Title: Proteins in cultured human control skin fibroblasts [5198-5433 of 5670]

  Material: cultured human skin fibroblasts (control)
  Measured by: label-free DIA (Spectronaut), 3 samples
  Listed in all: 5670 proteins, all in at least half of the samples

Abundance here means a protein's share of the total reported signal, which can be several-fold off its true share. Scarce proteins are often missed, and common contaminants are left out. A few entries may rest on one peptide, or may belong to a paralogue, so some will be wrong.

  RBBP9 (Serine hydrolase RBBP9) — 5 ppm
  MGME1 (Mitochondrial genome maintenance exonuclease 1) — 5 ppm
  CHN1 (N-chimaerin) — 5 ppm
  STIM1 (Stromal interaction molecule 1) — 5 ppm
  ACTR6 (Actin-related protein 6) — 5 ppm
  PLD2 (Phospholipase D2) — 5 ppm
  ZNG1B (Zinc-regulated GTPase metalloprotein activator 1B) — 5 ppm
  APBB1 (Amyloid beta precursor protein binding family B member 1) — 5 ppm
  MAF1 (Repressor of RNA polymerase III transcription MAF1 homolog) — 5 ppm
  CLASP1 (CLIP-associating protein 1) — 5 ppm
  C11orf68 (UPF0696 protein C11orf68) — 5 ppm
  TNIP1 (TNFAIP3-interacting protein 1) — 5 ppm
  OGFOD1 (Prolyl 3-hydroxylase OGFOD1) — 5 ppm
  NME6 (Nucleoside diphosphate kinase 6) — 4.9 ppm
  ZNF668 (Zinc finger protein 668) — 4.9 ppm, seen in 2 of 3
  NUDT16L1 (Tudor-interacting repair regulator protein) — 4.9 ppm, seen in 2 of 3
  MAST2 (Microtubule-associated serine/threonine-protein kinase 2) — 4.9 ppm
  FASTKD5 (FAST kinase domain-containing protein 5, mitochondrial) — 4.9 ppm
  BMPR1A (Bone morphogenetic protein receptor type-1A) — 4.9 ppm
  CEP41 (Centrosomal protein of 41 kDa) — 4.9 ppm
  ATXN3 (Ataxin-3) — 4.9 ppm
  PRIM2 (DNA primase large subunit) — 4.9 ppm
  DTWD1 (tRNA-uridine aminocarboxypropyltransferase 1) — 4.9 ppm, seen in 2 of 3
  LYSMD3 (LysM and putative peptidoglycan-binding domain-containing protein 3) — 4.8 ppm, seen in 2 of 3
  BAIAP2L1 (BAR/IMD domain-containing adapter protein 2-like 1) — 4.8 ppm, seen in 2 of 3
  ACSS3 (Acyl-CoA synthetase short-chain family member 3, mitochondrial) — 4.8 ppm
  COQ9 (Ubiquinone biosynthesis protein COQ9, mitochondrial) — 4.8 ppm
  SYF2 (Pre-mRNA-splicing factor SYF2) — 4.8 ppm
  RSBN1 (Lysine-specific demethylase 9) — 4.8 ppm
  NACAD (NAC-alpha domain-containing protein 1) — 4.8 ppm
  ALDH1A3 (Retinaldehyde dehydrogenase 3) — 4.8 ppm, seen in 2 of 3
  MYO9B (Unconventional myosin-IXb) — 4.8 ppm
  SYNJ1 (Synaptojanin-1) — 4.8 ppm
  CETN3 (Centrin-3) — 4.8 ppm
  POLR3D (DNA-directed RNA polymerase III subunit RPC4) — 4.8 ppm
  SCLY (Selenocysteine lyase) — 4.8 ppm, seen in 2 of 3
  VWA8 (von Willebrand factor A domain-containing protein 8) — 4.8 ppm
  ATL2 (Atlastin-2) — 4.8 ppm
  SMURF2 (E3 ubiquitin-protein ligase SMURF2) — 4.7 ppm
  WBP4 (WW domain-binding protein 4) — 4.7 ppm, seen in 2 of 3
  ADRA2A (Alpha-2A adrenergic receptor) — 4.7 ppm, seen in 2 of 3
  TAF2 (Transcription initiation factor TFIID subunit 2) — 4.7 ppm
  ST3GAL1 (CMP-N-acetylneuraminate-beta-galactosamide-alpha-2,3-sialyltransferase 1) — 4.7 ppm
  KIAA1549L (UPF0606 protein KIAA1549L) — 4.7 ppm
  SEPTIN6 (Septin-6) — 4.7 ppm
  RRP36 (Ribosomal RNA processing protein 36 homolog) — 4.7 ppm
  MOCOS (Molybdenum cofactor sulfurase) — 4.7 ppm
  ORMDL1 (ORM1-like protein 1) — 4.7 ppm
  DGCR8 (Microprocessor complex subunit DGCR8) — 4.7 ppm
  GPATCH1 (G patch domain-containing protein 1) — 4.7 ppm
  HTATIP2 (Protein HTATIP2) — 4.7 ppm
  SLC44A1 (Choline transporter-like protein 1) — 4.7 ppm
  SPRYD3 (SPRY domain-containing protein 3) — 4.7 ppm
  ERCC4 (DNA repair endonuclease XPF) — 4.7 ppm
  ACVRL1 (Activin receptor type-1-like) — 4.7 ppm, seen in 2 of 3
  AZI2 (5-azacytidine-induced protein 2) — 4.7 ppm
  VEZF1 (Vascular endothelial zinc finger 1) — 4.7 ppm
  TMEM94 (Transmembrane protein 94) — 4.6 ppm
  POLD2 (DNA polymerase delta subunit 2) — 4.6 ppm
  CINP (Cyclin-dependent kinase 2-interacting protein) — 4.6 ppm
  ORAI1 (Calcium release-activated calcium channel protein 1) — 4.6 ppm, seen in 2 of 3
  NOL12 (Nucleolar protein 12) — 4.6 ppm, seen in 2 of 3
  GGACT (Gamma-glutamylaminecyclotransferase) — 4.6 ppm, seen in 2 of 3
  LRRC8C (Volume-regulated anion channel subunit LRRC8C) — 4.6 ppm
  SMG6 (Telomerase-binding protein EST1A) — 4.6 ppm
  IRAG1 (Inositol 1,4,5-triphosphate receptor associated 1) — 4.6 ppm
  VPS8 (Vacuolar protein sorting-associated protein 8 homolog) — 4.6 ppm, seen in 2 of 3
  ZNF148 (Zinc finger protein 148) — 4.6 ppm
  ARHGDIB (Rho GDP-dissociation inhibitor 2) — 4.6 ppm, seen in 2 of 3
  ZNF318 (Zinc finger protein 318) — 4.6 ppm
  WIPI2 (WD repeat domain phosphoinositide-interacting protein 2) — 4.6 ppm
  ATP11C (Phospholipid-transporting ATPase IG) — 4.6 ppm, seen in 2 of 3
  FHIP1B (FHF complex subunit HOOK-interacting protein 1B) — 4.6 ppm
  EIF4ENIF1 (Eukaryotic translation initiation factor 4E transporter) — 4.6 ppm, seen in 2 of 3
  TOP2A (DNA topoisomerase 2-alpha) — 4.6 ppm
  WDR35 (WD repeat-containing protein 35) — 4.6 ppm
  RC3H1 (Roquin-1) — 4.6 ppm
  ABCA1 (Phospholipid-transporting ATPase ABCA1) — 4.5 ppm
  CHSY1 (Chondroitin sulfate synthase 1) — 4.5 ppm, seen in 2 of 3
  KIAA0319L (Dyslexia-associated protein KIAA0319-like protein) — 4.5 ppm
  ENTPD5 (Nucleoside diphosphate phosphatase ENTPD5) — 4.5 ppm
  RASAL2 (Ras GTPase-activating protein nGAP) — 4.5 ppm, seen in 2 of 3
  PRKAR1B (cAMP-dependent protein kinase type I-beta regulatory subunit) — 4.5 ppm, seen in 2 of 3
  P3H2 (Prolyl 3-hydroxylase 2) — 4.5 ppm, seen in 2 of 3
  PTPN2 (Tyrosine-protein phosphatase non-receptor type 2) — 4.5 ppm
  BIRC2 (Baculoviral IAP repeat-containing protein 2) — 4.5 ppm
  ARHGAP23 (Rho GTPase-activating protein 23) — 4.5 ppm
  TMEM185B (Transmembrane protein 185B) — 4.4 ppm
  BLTP3A (Bridge-like lipid transfer protein family member 3A) — 4.4 ppm
  LRRC42 (Leucine-rich repeat-containing protein 42) — 4.4 ppm, seen in 2 of 3
  VEPH1 (Ventricular zone-expressed PH domain-containing protein homolog 1) — 4.4 ppm
  PHC3 (Polyhomeotic-like protein 3) — 4.4 ppm
  H1-0 (Histone H1.0) — 4.4 ppm
  SCAI (Protein SCAI) — 4.4 ppm
  IFT74 (Intraflagellar transport protein 74 homolog) — 4.4 ppm
  SAMD9L (Sterile alpha motif domain-containing protein 9-like) — 4.4 ppm
  RPP14 (Ribonuclease P protein subunit p14) — 4.4 ppm
  CA12 (Carbonic anhydrase 12) — 4.4 ppm
  UNC45A (Protein unc-45 homolog A) — 4.4 ppm, seen in 2 of 3
  USP15 (Ubiquitin carboxyl-terminal hydrolase 15) — 4.4 ppm, seen in 2 of 3
  SMG5 (Nonsense-mediated mRNA decay factor SMG5) — 4.4 ppm, seen in 2 of 3
  EP400 (E1A-binding protein p400) — 4.4 ppm
  SDC1 (Syndecan-1) — 4.3 ppm
  PEX10 (Peroxisome biogenesis factor 10) — 4.3 ppm
  CMTR2 (Cap-specific mRNA (nucleoside-2'-O-)-methyltransferase 2) — 4.3 ppm, seen in 2 of 3
  GET4 (Golgi to ER traffic protein 4 homolog) — 4.3 ppm
  FEZ2 (Fasciculation and elongation protein zeta-2) — 4.3 ppm, seen in 2 of 3
  SLC36A1 (Proton-coupled amino acid transporter 1) — 4.3 ppm
  PRKCE (Protein kinase C epsilon type) — 4.3 ppm
  R3HCC1L (Coiled-coil domain-containing protein R3HCC1L) — 4.3 ppm
  ACADSB (Short/branched chain specific acyl-CoA dehydrogenase, mitochondrial) — 4.3 ppm
  SEC61A2 (Protein transport protein Sec61 subunit alpha isoform 2) — 4.3 ppm
  MBTPS1 (Membrane-bound transcription factor site-1 protease) — 4.3 ppm
  LRP12 (Low-density lipoprotein receptor-related protein 12) — 4.3 ppm, seen in 2 of 3
  EEF1AKMT2 (EEF1A lysine methyltransferase 2) — 4.2 ppm
  SECISBP2L (Selenocysteine insertion sequence-binding protein 2-like) — 4.2 ppm, seen in 2 of 3
  GPCPD1 (Glycerophosphocholine phosphodiesterase GPCPD1) — 4.2 ppm, seen in 2 of 3
  USP22 (Ubiquitin carboxyl-terminal hydrolase 22) — 4.2 ppm
  MEGF6 (Multiple epidermal growth factor-like domains protein 6) — 4.2 ppm
  STK17B (Serine/threonine-protein kinase 17B) — 4.2 ppm
  TANC1 (Protein TANC1) — 4.2 ppm
  SPIRE1 (Protein spire homolog 1) — 4.2 ppm
  VIRMA (Protein virilizer homolog) — 4.2 ppm
  UBXN8 (UBX domain-containing protein 8) — 4.2 ppm
  SLC9A9 (Sodium/hydrogen exchanger 9) — 4.2 ppm
  LATS1 (Serine/threonine-protein kinase LATS1) — 4.2 ppm, seen in 2 of 3
  DMXL2 (DmX-like protein 2) — 4.2 ppm
  HDAC4 (Histone deacetylase 4) — 4.2 ppm, seen in 2 of 3
  MINDY2 (Ubiquitin carboxyl-terminal hydrolase MINDY-2) — 4.1 ppm
  MITD1 (MIT domain-containing protein 1) — 4.1 ppm, seen in 2 of 3
  WDTC1 (WD and tetratricopeptide repeats protein 1) — 4.1 ppm
  SLC39A6 (Zinc transporter ZIP6) — 4.1 ppm, seen in 2 of 3
  EXTL3 (Exostosin-like 3) — 4.1 ppm
  LIN7A (Protein lin-7 homolog A) — 4.1 ppm
  PID1 (PTB-containing, cubilin and LRP1-interacting protein) — 4.1 ppm
  PRRC2B (Protein PRRC2B) — 4.1 ppm
  MAP7D3 (MAP7 domain-containing protein 3) — 4.1 ppm
  ZDHHC18 (Palmitoyltransferase ZDHHC18) — 4.1 ppm
  IFT172 (Intraflagellar transport protein 172 homolog) — 4.1 ppm
  PRUNE1 (Exopolyphosphatase PRUNE1) — 4.1 ppm
  DDX21 (Nucleolar RNA helicase 2) — 4.1 ppm
  MAP4K4 (Mitogen-activated protein kinase kinase kinase kinase 4) — 4.1 ppm
  LDAH (Lipid droplet-associated hydrolase) — 4.1 ppm
  CCDC59 (Thyroid transcription factor 1-associated protein 26) — 4.1 ppm
  SGK3 (Serine/threonine-protein kinase Sgk3) — 4.1 ppm, seen in 2 of 3
  DNTTIP1 (Deoxynucleotidyltransferase terminal-interacting protein 1) — 4 ppm
  POLR2I (DNA-directed RNA polymerase II subunit RPB9) — 4 ppm
  ZCCHC17 (Zinc finger CCHC domain-containing protein 17) — 4 ppm
  MSH3 (DNA mismatch repair protein Msh3) — 4 ppm
  CLCN5 (H(+)/Cl(-) exchange transporter 5) — 4 ppm
  SEC16A (Protein transport protein Sec16A) — 4 ppm
  PLAU (Urokinase-type plasminogen activator) — 4 ppm
  UBE3A (Ubiquitin-protein ligase E3A) — 4 ppm, seen in 2 of 3
  TCF20 (Transcription factor 20) — 4 ppm
  DGKZ (Diacylglycerol kinase zeta) — 4 ppm
  CMC2 (COX assembly mitochondrial protein 2 homolog) — 4 ppm, seen in 2 of 3
  ZCCHC8 (Zinc finger CCHC domain-containing protein 8) — 4 ppm
  OXR1 (Oxidation resistance protein 1) — 3.9 ppm
  HEMK2 (Methyltransferase HEMK2) — 3.9 ppm
  DAPK2 (Death-associated protein kinase 2) — 3.9 ppm, seen in 2 of 3
  MAST4 (Microtubule-associated serine/threonine-protein kinase 4) — 3.9 ppm
  GPI (Glucose-6-phosphate isomerase) — 3.9 ppm, seen in 2 of 3
  DDX28 (Probable ATP-dependent RNA helicase DDX28) — 3.9 ppm
  DNAJC16 (DnaJ homolog subfamily C member 16) — 3.9 ppm
  KDM4B (Lysine-specific demethylase 4B) — 3.9 ppm
  LATS2 (Serine/threonine-protein kinase LATS2) — 3.9 ppm, seen in 2 of 3
  EFNB1 (Ephrin-B1) — 3.9 ppm
  MED12 (Mediator of RNA polymerase II transcription subunit 12) — 3.9 ppm
  ABI2 (Abl interactor 2) — 3.9 ppm
  RFX1 (MHC class II regulatory factor RFX1) — 3.8 ppm
  NIPAL2 (NIPA-like protein 2) — 3.8 ppm, seen in 2 of 3
  RGMB (Repulsive guidance molecule B) — 3.8 ppm
  POLA1 (DNA polymerase alpha catalytic subunit) — 3.8 ppm, seen in 2 of 3
  BTN3A3 (Butyrophilin subfamily 3 member A3) — 3.8 ppm
  TPD52L1 (Tumor protein D53) — 3.8 ppm, seen in 2 of 3
  NSRP1 (Nuclear speckle splicing regulatory protein 1) — 3.8 ppm
  MAP3K6 (Mitogen-activated protein kinase kinase kinase 6) — 3.8 ppm
  NFAT5 (Nuclear factor of activated T-cells 5) — 3.8 ppm, seen in 2 of 3
  BOLA1 (BolA-like protein 1) — 3.8 ppm, seen in 2 of 3
  LCMT2 (tRNA wybutosine-synthesizing protein 4) — 3.8 ppm
  ZC3H4 (Zinc finger CCCH domain-containing protein 4) — 3.8 ppm
  PARN (Poly(A)-specific ribonuclease PARN) — 3.8 ppm
  RPS6KB1 (Ribosomal protein S6 kinase beta-1) — 3.8 ppm
  POGZ (Pogo transposable element with ZNF domain) — 3.8 ppm, seen in 2 of 3
  RABGAP1L (Rab GTPase-activating protein 1-like) — 3.8 ppm
  SYNE2 (Nesprin-2) — 3.8 ppm, seen in 2 of 3
  RIGI (Antiviral innate immune response receptor RIG-I) — 3.7 ppm
  TRAF3IP1 (TRAF3-interacting protein 1) — 3.7 ppm
  SMC6 (Structural maintenance of chromosomes protein 6) — 3.7 ppm
  SEPTIN5 (Septin-5) — 3.7 ppm
  BLOC1S6 (Biogenesis of lysosome-related organelles complex 1 subunit 6) — 3.7 ppm
  ARID4B (AT-rich interactive domain-containing protein 4B) — 3.7 ppm, seen in 2 of 3
  BMPR2 (Bone morphogenetic protein receptor type-2) — 3.7 ppm
  STK16 (Serine/threonine-protein kinase 16) — 3.7 ppm
  POLRMT (DNA-directed RNA polymerase, mitochondrial) — 3.7 ppm
  ARL4C (ADP-ribosylation factor-like protein 4C) — 3.7 ppm
  USP33 (Ubiquitin carboxyl-terminal hydrolase 33) — 3.7 ppm
  LMBRD1 (Lysosomal cobalamin transport escort protein LMBD1) — 3.7 ppm, seen in 2 of 3
  GPN3 (GPN-loop GTPase 3) — 3.7 ppm
  ANLN (Anillin) — 3.7 ppm, seen in 2 of 3
  HMCES (Abasic site processing protein HMCES) — 3.7 ppm, seen in 2 of 3
  SP1 (Transcription factor Sp1) — 3.7 ppm
  TGS1 (Trimethylguanosine synthase) — 3.7 ppm
  MIGA1 (Mitoguardin 1) — 3.7 ppm
  RASSF2 (Ras association domain-containing protein 2) — 3.7 ppm, seen in 2 of 3
  HMGXB4 (HMG domain-containing protein 4) — 3.7 ppm, seen in 2 of 3
  GFRA1 (GDNF family receptor alpha-1) — 3.7 ppm
  SMARCB1 (SWI/SNF-related matrix-associated actin-dependent regulator of chromatin subfamily B member 1) — 3.6 ppm
  NEPRO (Nucleolus and neural progenitor protein) — 3.6 ppm
  ASB1 (Ankyrin repeat and SOCS box protein 1) — 3.6 ppm
  RAP1GDS1 (Rap1 GTPase-GDP dissociation stimulator 1) — 3.6 ppm, seen in 2 of 3
  CLGN (Calmegin) — 3.6 ppm, seen in 2 of 3
  TXNL4B (Thioredoxin-like protein 4B) — 3.6 ppm
  WDHD1 (WD repeat and HMG-box DNA-binding protein 1) — 3.6 ppm, seen in 2 of 3
  SLC26A2 (Sulfate transporter) — 3.6 ppm
  YAE1 (Protein YAE1 homolog) — 3.6 ppm
  PRUNE2 (Protein prune homolog 2) — 3.6 ppm
  IFT46 (Intraflagellar transport protein 46 homolog) — 3.6 ppm
  POLG (DNA polymerase subunit gamma-1) — 3.6 ppm, seen in 2 of 3
  HMGN1 (Non-histone chromosomal protein HMG-14) — 3.5 ppm
  WIZ (Protein Wiz) — 3.5 ppm
  SETDB1 (Histone-lysine N-methyltransferase SETDB1) — 3.5 ppm, seen in 2 of 3
  NDN (Necdin) — 3.5 ppm
  SLU7 (Pre-mRNA-splicing factor SLU7) — 3.5 ppm, seen in 2 of 3
  SBNO1 (Protein strawberry notch homolog 1) — 3.5 ppm, seen in 2 of 3
  ABLIM1 (Actin-binding LIM protein 1) — 3.5 ppm, seen in 2 of 3
  PRPF18 (Pre-mRNA-splicing factor 18) — 3.5 ppm
  SCAF8 (SR-related and CTD-associated factor 8) — 3.5 ppm, seen in 2 of 3
  GMPR (GMP reductase 1) — 3.5 ppm, seen in 2 of 3
  CASP10 (Caspase-10) — 3.5 ppm, seen in 2 of 3
  HPS5 (BLOC-2 complex member HPS5) — 3.5 ppm
  IGFBP5 (Insulin-like growth factor-binding protein 5) — 3.4 ppm, seen in 2 of 3
  HEATR6 (HEAT repeat-containing protein 6) — 3.4 ppm
  CHST12 (Carbohydrate sulfotransferase 12) — 3.4 ppm
  WDR91 (WD repeat-containing protein 91) — 3.4 ppm
  SMARCC2 (SWI/SNF complex subunit SMARCC2) — 3.4 ppm